# CEBPZ (CCAAT/enhancer-binding protein zeta) in Homo sapiens (entries 1 to 268 of 804)

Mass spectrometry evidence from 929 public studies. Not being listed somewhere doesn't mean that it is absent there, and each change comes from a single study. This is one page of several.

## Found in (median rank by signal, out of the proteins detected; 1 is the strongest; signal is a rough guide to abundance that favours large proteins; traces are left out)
* RC-K8 cells [no. 300 of 7800 (1 study)]
* 1BR3-hTERT cells [no. 390 of 7400 (1 study)]
* fibroblasts (Homo sapiens with Human betaherpesvirus 5) [no. 420 of 6900 (1 study)]
* naive pluripotent stem cells [no. 340 of 4300 (1 study)]
* AGS cells [no. 370 of 5300 (3 studies, 330 to 2700)]
* stem cell-derived cerebral organoids [no. 400 of 5600 (1 study)]
* MEL202 R625G-DEG cells [no. 500 of 7900 (1 study)]
* NCI-H929 cells [no. 530 of 8500 (1 study)]
* T2 cells [no. 400 of 4700 (1 study)]
* JJN-3 cells [no. 560 of 8400 (1 study)]
* KYSE-270 cells [no. 580 of 8300 (1 study)]
* 1321N1 cells [no. 720 of 11000 (1 study)]
* SU.86.86 cells [no. 620 of 7900 (1 study)]
* SNU-C5 cells (Homo sapiens with Escherichia coli) [no. 680 of 9100 (1 study)]
* NCI-H1568 cells [no. 630 of 7200 (1 study)]
* cultured breast cell line [no. 620 of 6900 (1 study)]
* cancer cell lines [no. 620 of 6900 (2 studies, 600 to 650)]
* cervical squamous cell carcinoma cells [no. 600 of 6300 (1 study)]
* prostate tumor orthograft (Homo sapiens with Mus musculus) [no. 420 of 3000 (1 study)]
* osteosarcoma cells [no. 650 of 7100 (1 study)]
* giant cell tumor of bone cells [no. 660 of 7000 (1 study)]
* SNU-C5 cells [no. 710 of 8000 (1 study)]
* embryonic stem cells [no. 670 of 7100 (6 studies, 310 to 1800)]
* proximal tubular epithelial cells [no. 640 of 6400 (1 study)]
* A549 cells (Homo sapiens with Simian adenovirus Y25 with Severe acute respiratory syndrome coronavirus 2) [no. 650 of 6400 (1 study)]
* A549 cells (Homo sapiens with Human adenovirus C serotype 5) [no. 630 of 5600 (1 study)]
* iPSC-derived midbrain progenitor cells [no. 690 of 6700 (1 study)]
* Flp-In T-REx 293 cells [no. 780 of 8300 (1 study)]
* N/TERT-1 keratinocytes [no. 710 of 6900 (1 study)]
* HaCaT cells (Homo sapiens with Human alphaherpesvirus 1) [no. 650 of 5800 (1 study)]
* D283 Med cells [no. 850 of 9600 (1 study)]
* 293T cells (Homo sapiens with Severe acute respiratory syndrome coronavirus 2) [no. 760 of 7600 (1 study)]
* NALM-6 cells [no. 820 of 8100 (1 study)]
* trophectoderm-like cells [no. 860 of 8600 (1 study)]
* MDA-MB-231-LM2 cells [no. 700 of 5600 (1 study)]
* OCI-Ly1 cells [no. 830 of 7900 (1 study)]
* cultured cancer cells [no. 860 of 8300 (1 study)]
* SK-N-BE(2) cells (Homo sapiens with Human alphaherpesvirus 3) [no. 710 of 5600 (1 study)]
* LM2 cells [no. 820 of 7400 (1 study)]
* BT-20 cells [no. 900 of 8100 (1 study)]
* SUM159PT cells [no. 760 of 5600 (5 studies, 530 to 2100)]
* THP-1 macrophages (Homo sapiens with Vaccinia virus) [no. 880 of 7200 (1 study)]
* SF188 cells [no. 540 of 2800 (1 study)]
* MCF7 and T47D cells [no. 900 of 7400 (1 study)]
* bone marrow mesenchymal stem cells [no. 880 of 7100 (1 study)]
* embryoid bodies [no. 890 of 7200 (1 study)]
* urothelial tumoroids [no. 650 of 3800 (1 study)]
* RD cells (Homo sapiens with Enterovirus A71) [no. 540 of 2600 (1 study)]
* OMM2.3 cells [no. 620 of 3300 (1 study)]
* Flp-In 293 cells [no. 950 of 7700 (1 study)]
* SK-MEL-28 cells [no. 900 of 7000 (2 studies, 890 to 920)]
* pancreatic cancer cells [no. 870 of 6300 (3 studies, 480 to 1900)]
* 451Lu cells [no. 690 of 4000 (1 study)]
* MDA-MB-435 cells [no. 500 of 2000 (1 study)]
* HL-60 cells [no. 830 of 5500 (4 studies, 270 to 1600)]
* SNU-423 cells [no. 930 of 6600 (1 study)]
* fibroblasts (Homo sapiens with human cytomegalovirus) [no. 930 of 6600 (1 study)]
* MO3.13 cells [no. 570 of 2400 (2 studies, 180 to 960)]
* HFFF-TERT fibroblasts (Homo sapiens with Human betaherpesvirus 5) [no. 970 of 7000 (2 studies, 830 to 1100)]
* 2102Ep cells [no. 660 of 3200 (1 study)]
* JeKo-1 cells [no. 880 of 5500 (1 study)]
* HFFF-TERT fibroblasts (Homo sapiens with human cytomegalovirus) [no. 910 of 5800 (1 study)]
* PLB-985 cells [no. 920 of 5900 (1 study)]
* iPSC-derived cardiac cells [no. 1000 of 6800 (1 study)]
* HAP1 cells [no. 1000 of 7000 (12 studies, middle half 710 to 1600)]
* pluripotent stem cells [no. 910 of 5600 (1 study)]
* TEX cells [no. 1000 of 6800 (1 study)]
* MUTZ-3 cells [no. 790 of 4200 (1 study)]
* induced pluripotent stem cells [no. 1000 of 7000 (20 studies, middle half 650 to 1300)]
* T-ALL cells [no. 1100 of 7500 (1 study)]
* TIG-3 cells [no. 1000 of 6700 (1 study)]
* Huh7 cells (Homo sapiens with MERS coronavirus) [no. 1000 of 6900 (1 study)]
* Kasumi-1 cells [no. 900 of 5200 (2 studies, 660 to 1100)]
* A549 cells (Homo sapiens with Influenza A virus) [no. 1100 of 7100 (4 studies, 620 to 2700)]
* GP2d cells [no. 1000 of 6200 (1 study)]
* U937 cells [no. 930 of 5400 (6 studies, 480 to 2400)]
* 293T cells [no. 930 of 5400 (2 studies, 720 to 1200)]
* ME-1 cells [no. 970 of 5800 (1 study)]
* U1 cells (Homo sapiens with Human immunodeficiency virus 1) [no. 1000 of 6400 (1 study)]
* RH36 cells [no. 840 of 4300 (1 study)]
* RCC4 cells [no. 1000 of 6300 (1 study)]
* PEO1 cells [no. 1000 of 6300 (1 study)]
* HEL92.1.7 cells [no. 1000 of 5800 (1 study)]
* HCCLM3 cells [no. 1000 of 5800 (1 study)]
* iPS cells [no. 790 of 3400 (5 studies, 560 to 1400)]
* KCNR cells [no. 1300 of 8700 (1 study)]
* Ewing sarcoma xenograft tumors (Homo sapiens with Mus musculus) [no. 1000 of 5600 (1 study)]
* renal proximal tubular epithelial cells [no. 1200 of 7500 (1 study)]
* OV231 cells [no. 1200 of 7200 (1 study)]
* renal proximal tubular epithelial cells (Homo sapiens with BK polyomavirus) [no. 1200 of 7500 (1 study)]
* acute myeloid leukemia cells [no. 930 of 4300 (1 study)]
* SK-MEL-147 cells [no. 1300 of 8000 (1 study)]
* MM6 cells [no. 1100 of 5900 (1 study)]
* KG-1 cells [no. 1100 of 6000 (1 study)]
* HEK293 Flp-In cells [no. 1300 of 8400 (1 study)]
* NBL-S cells [no. 910 of 3900 (1 study)]
* BLM cells [no. 1300 of 7700 (1 study)]
* urothelial cells (Homo sapiens with BK polyomavirus) [no. 1300 of 7500 (1 study)]
* Caco-2 cells (Homo sapiens with Severe acute respiratory syndrome coronavirus 2) [no. 1000 of 5100 (4 studies, 890 to 1200)]
* SW480 cells [no. 1200 of 6700 (8 studies, middle half 1000 to 1600)]
* SH-SY5Y cells [no. 1300 of 7100 (15 studies, middle half 940 to 1400)]
* gastric cancer cell lines [no. 1300 of 7500 (1 study)]
* A549 cells (Homo sapiens with Influenza B virus) [no. 1100 of 5300 (1 study)]
* SW1990 cells [no. 1300 of 7000 (1 study)]
* ChiPS4 cells [no. 950 of 3900 (1 study)]
* urothelial cells [no. 1300 of 7500 (1 study)]
* 1411H cells [no. 700 of 2100 (1 study)]
* A549-ACE2 cells (Homo sapiens with Severe acute respiratory syndrome coronavirus 2) [no. 1200 of 5700 (3 studies, 1000 to 2000)]
* OCI cells [no. 830 of 2900 (1 study)]
* Caco-2 cells [no. 1100 of 5200 (5 studies, 880 to 2200)]
* KG-1a cells [no. 1200 of 6000 (1 study)]
* DLD-1 cells [no. 970 of 3800 (9 studies, middle half 950 to 1300)]
* RMG-1 cells [no. 790 of 2500 (1 study)]
* Mono-Mac-6 cells [no. 1200 of 6000 (1 study)]
* A549-ACE2 cells [no. 1200 of 5700 (3 studies, 1000 to 2100)]
* MDA-MB-468 cells [no. 1200 of 5600 (5 studies, 620 to 1800)]
* SKM-1 cells [no. 1200 of 6000 (1 study)]
* iPSC-derived neural cells [no. 1400 of 8300 (1 study)]
* U2OS cells [no. 1200 of 5200 (18 studies, middle half 690 to 1400)]
* H9 embryonic stem cells [no. 1100 of 4600 (1 study)]
* PSN1 cells [no. 1500 of 8900 (1 study)]
* A375R cells [no. 1200 of 5600 (1 study)]
* SaOS-2 cells [no. 1200 of 5400 (2 studies, 910 to 1500)]
* OV81.2 cells [no. 1400 of 7200 (1 study)]
* SD-1 cells [no. 1200 of 5700 (1 study)]
* IGROV1 cells [no. 1200 of 5200 (1 study)]
* EOL-1 cells [no. 1200 of 5900 (1 study)]
* OCI-AML5 cells [no. 1300 of 5900 (1 study)]
* SET-2 cells [no. 1300 of 5900 (1 study)]
* A549-hACE2 cells [no. 1300 of 6700 (1 study)]
* MIA PaCa-2 cells [no. 1200 of 5600 (10 studies, middle half 900 to 1400)]
* A549-hACE2 cells (Homo sapiens with Severe acute respiratory syndrome coronavirus 2) [no. 1300 of 6700 (1 study)]
* HFFF2 cells (Homo sapiens with Human betaherpesvirus 5) [no. 1400 of 6800 (1 study)]
* LS174T cells [no. 1100 of 4700 (2 studies, 930 to 1300)]
* tumor pericytes [no. 1200 of 5600 (1 study)]
* KBM-7 cells [no. 1400 of 7500 (1 study)]
* LP-1 cells [no. 1500 of 8100 (1 study)]
* prostate cancer cells [no. 1500 of 8400 (2 studies, 1000 to 2000)]
* SIG-M5 cells [no. 1300 of 5800 (1 study)]
* RS4;11 cells [no. 1300 of 5800 (1 study)]
* osteoblasts [no. 1400 of 7100 (1 study)]
* bladder cancer cell lines [no. 1200 of 4900 (1 study)]
* Hep3B2.1-7 cells [no. 1400 of 6600 (1 study)]
* low-grade serous ovarian cancer cells [no. 980 of 3400 (1 study)]
* HepAD38 cells [no. 1100 of 4400 (1 study)]
* A549 cells [no. 1300 of 6300 (26 studies, middle half 1000 to 2000)]
* Huh7 cells (Homo sapiens with Severe acute respiratory syndrome coronavirus 2) [no. 1300 of 5900 (2 studies, 940 to 1700)]
* PL-21 cells [no. 1300 of 5700 (1 study)]
* H460 cells [no. 1200 of 4800 (2 studies, 1100 to 1200)]
* A375 cells [no. 1300 of 5900 (12 studies, middle half 1000 to 1500)]
* ML-2 cells [no. 1300 of 5800 (1 study)]
* RD cells [no. 1500 of 7700 (2 studies, 1100 to 1900)]
* NLF cells [no. 1000 of 3600 (1 study)]
* NCI-H23 cells [no. 1300 of 5400 (2 studies, 920 to 1600)]
* ES-2 cells [no. 1200 of 4800 (1 study)]
* NT2-D1 cells [no. 1200 of 4800 (1 study)]
* BE(2)-C cells [no. 1300 of 5400 (2 studies)]
* LS180 cells [no. 1800 of 11000 (1 study)]
* colorectal cancer organoids [no. 1400 of 6200 (3 studies, 650 to 1900)]
* A-498 cells [no. 1300 of 5300 (2 studies, 930 to 1600)]
* SW620 cells [no. 1400 of 6500 (5 studies, 1200 to 2100)]
* MAST109 cells [no. 1600 of 8700 (1 study)]
* HaCaT cells [no. 1300 of 5800 (5 studies, 660 to 3000)]
* OVCAR-3 cells [no. 1700 of 8700 (2 studies, 1100 to 2200)]
* hESC-derived organoids [no. 1500 of 7200 (1 study)]
* HBEC3-KT cells [no. 1200 of 4600 (1 study)]
* iPSC-derived neuronal cells [no. 1600 of 7600 (1 study)]
* SCC13 cells [no. 1200 of 4400 (1 study)]
* kidney tubular epithelial cells [no. 1700 of 9200 (1 study)]
* GAMG cells [no. 1500 of 7000 (2 studies)]
* VM-Cub-1 cells [no. 890 of 2400 (1 study)]
* A431 cells [no. 1600 of 8000 (2 studies)]
* LS1034 cells [no. 1600 of 7900 (1 study)]
* A673 cells [no. 1400 of 5900 (2 studies, 590 to 2200)]
* SK-MEL-2 cells [no. 1500 of 6600 (1 study)]
* ERα-CALUX cells [no. 1300 of 4700 (1 study)]
* Mast97 cells [no. 1700 of 8700 (1 study)]
* fibroblasts [no. 1500 of 6800 (5 studies, 900 to 3200)]
* UT-7 cells [no. 1400 of 5900 (1 study)]
* NIH:OVCAR-3 cells [no. 1300 of 4900 (1 study)]
* lentoid bodies [no. 1700 of 8700 (1 study)]
* CD4+ T cells [no. 1600 of 7700 (2 studies, 690 to 2600)]
* ovarian clear cell carcinoma cells [no. 1500 of 6100 (1 study)]
* SW480 and SW620 cells [no. 1100 of 3700 (1 study)]
* MCF10A cells [no. 1400 of 6000 (8 studies, middle half 1300 to 1900)]
* HFFF-TERT fibroblasts [no. 1600 of 6900 (2 studies, 1300 to 1800)]
* urothelial tumor cells [no. 1200 of 3700 (1 study)]
* LM3 cells [no. 1400 of 5300 (1 study)]
* HT-1080 cells [no. 1300 of 5000 (5 studies, 570 to 2600)]
* iPSC-derived myoblasts [no. 1400 of 5700 (1 study)]
* T-REx-293 cells [no. 1600 of 7100 (2 studies, 1200 to 2000)]
* SW1710 cells [no. 970 of 2500 (1 study)]
* HFFF-TERT fibroblasts (Homo sapiens with Vaccinia virus) [no. 1600 of 6900 (2 studies, 1400 to 1800)]
* MOLT-4 cells [no. 1500 of 5600 (2 studies, 1300 to 1700)]
* NB4 cells [no. 1400 of 4900 (2 studies, 1200 to 1600)]
* HepG2 cells [no. 1500 of 6200 (19 studies, middle half 1000 to 2200)]
* SEM cells [no. 1800 of 8100 (1 study)]
* Huh7 cells [no. 1700 of 7300 (10 studies, middle half 1300 to 2300)]
* CD34+ hematopoietic stem/progenitor cells [no. 1600 of 7000 (1 study)]
* Expi293F cells [no. 1100 of 3400 (1 study)]
* Ramos cells [no. 1300 of 4500 (5 studies, 910 to 4300)]
* neuroblastoma cells [no. 1000 of 2700 (2 studies, 990 to 1100)]
* A2780 cells [no. 1700 of 7300 (3 studies, 1200 to 2100)]
* HPNE cells [no. 1400 of 4900 (1 study)]
* HEK293T cells [no. 1500 of 5600 (38 studies, middle half 1100 to 1800)]
* HEK293 cells [no. 1600 of 6000 (44 studies, middle half 1200 to 1900)]
* Calu-3 cells [no. 1700 of 7400 (2 studies, 730 to 2800)]
* K562 cells [no. 1600 of 6000 (22 studies, middle half 1100 to 1700)]
* mesenchymal stem cells [no. 1700 of 6900 (2 studies, 1100 to 2200)]
* imBMEP-A cells [no. 1200 of 3500 (1 study)]
* SW1463 cells [no. 1900 of 8600 (1 study)]
* liver sinusoidal endothelial cells [no. 1700 of 6800 (1 study)]
* OPM-2 cells [no. 1900 of 8100 (1 study)]
* JHOC-5 cells [no. 1700 of 6900 (2 studies, 1500 to 2000)]
* UM-UC-3 cells [no. 1300 of 4100 (2 studies, 1300 to 1400)]
* HCT116 cells [no. 1500 of 5400 (32 studies, middle half 1400 to 2000)]
* LUHMES cells [no. 1400 of 4700 (2 studies, 1400 to 1500)]
* CHP-212 cells [no. 910 of 1900 (1 study)]
* HT-29 cells [no. 1800 of 7100 (6 studies, 960 to 3500)]
* HPAC cells [no. 1600 of 6100 (1 study)]
* RPMI-8226 cells [no. 1600 of 6200 (2 studies, 1100 to 2200)]
* SKOV3-IP1 cells [no. 1700 of 6300 (1 study)]
* SK-N-BE(2)-C cells [no. 1400 of 4700 (1 study)]
* U-87 MG cells [no. 1900 of 7900 (2 studies, 1700 to 2100)]
* induced neurons [no. 1700 of 6700 (4 studies, 230 to 2300)]
* WM239A cells [no. 1800 of 7200 (1 study)]
* OVCAR-8 cells [no. 1700 of 6300 (2 studies, 640 to 2800)]
* COR-L24 cells [no. 2000 of 8500 (1 study)]
* K029A cells [no. 1800 of 6600 (1 study)]
* OCI-AML3 cells [no. 1400 of 4300 (3 studies, 1300 to 1600)]
* HD-MB03 cells [no. 1400 of 4300 (2 studies, 1300 to 1500)]
* RKO cells [no. 1600 of 5200 (9 studies, middle half 1100 to 1800)]
* KM12 cells [no. 1600 of 5500 (2 studies, 1400 to 1800)]
* glioblastoma stem cells [no. 1300 of 3400 (1 study)]
* Ewing sarcoma cells [no. 1900 of 7300 (1 study)]
* HMy2.C1R cells [no. 1900 of 7700 (1 study)]
* RT-112 cells [no. 1100 of 2600 (2 studies, 1000 to 1200)]
* KMS-34 cells [no. 1500 of 4700 (1 study)]
* C-28/I2 cells [no. 1400 of 3800 (1 study)]
* Calu-3 cells (Homo sapiens with Severe acute respiratory syndrome coronavirus 2) [no. 1900 of 7400 (4 studies, 990 to 2700)]
* glioblastoma cells [no. 1900 of 7200 (3 studies, 880 to 4500)]
* OVSAHO cells [no. 1600 of 5000 (1 study)]
* H1792 cells [no. 1200 of 2900 (1 study)]
* BPH1 cells [no. 880 of 1600 (1 study)]
* Huh1 cells [no. 1700 of 5900 (2 studies, 990 to 2400)]
* BT-549 cells [no. 1700 of 5900 (4 studies, 1600 to 3000)]
* MEG-01 cells [no. 1900 of 7300 (2 studies, 1300 to 2500)]
* Burkitt lymphoma tumor [no. 1600 of 4900 (1 study)]
* TT cells [no. 2000 of 8100 (1 study)]
* AML blasts [no. 1700 of 5800 (2 studies, 1500 to 2000)]
* iPSC-derived cardiomyocytes [no. 1800 of 6200 (5 studies, 890 to 3900)]
* SK-BR-3 cells [no. 1700 of 5600 (3 studies, 600 to 1900)]
* Merkel cell carcinoma xenograft tumor (Homo sapiens with Mus musculus) [no. 2400 of 11000 (1 study)]
* NCI-H2030 cells [no. 1700 of 5600 (2 studies, 1500 to 2000)]
* HMC3 cells [no. 2100 of 8100 (2 studies, 1800 to 2300)]
* SW48 cells [no. 1300 of 3400 (1 study)]
* blastocyst [no. 1800 of 5800 (1 study)]
* MelJuSo cells [no. 1700 of 5000 (2 studies, 850 to 2400)]
* OE33 cells [no. 1600 of 4600 (2 studies, 1100 to 2100)]
* Jurkat cells [no. 1900 of 6500 (15 studies, middle half 1500 to 2700)]
* Huh7 cells (Homo sapiens with SARS coronavirus) [no. 1900 of 6500 (1 study)]
* MOLM-13 cells [no. 1800 of 5800 (3 studies, 1300 to 1900)]
* foreskin fibroblasts [no. 2000 of 7200 (1 study)]
* dermal microvascular endothelial cells [no. 2000 of 6700 (2 studies, 1700 to 2200)]
* N/TERT keratinocytes [no. 1600 of 4700 (1 study)]
* MM.1S cells [no. 1800 of 5600 (8 studies, middle half 1500 to 2500)]
* Ishikawa cells [no. 2000 of 6800 (1 study)]
* NUGC cells [no. 1100 of 2200 (1 study)]